**Nuclear factor 1 (NFIX) in Equus caballus**

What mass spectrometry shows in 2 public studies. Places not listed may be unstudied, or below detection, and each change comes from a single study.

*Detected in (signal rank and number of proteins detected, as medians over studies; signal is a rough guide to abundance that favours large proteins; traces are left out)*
- articular cartilage  no. 980 of 3000 (1 study)
- superficial digital flexor tendon  no. 2300 of 4600 (1 study)
- common digital extensor tendon  no. 2300 of 3800 (1 study)
- deep digital flexor tendon  no. 2300 of 3900 (1 study)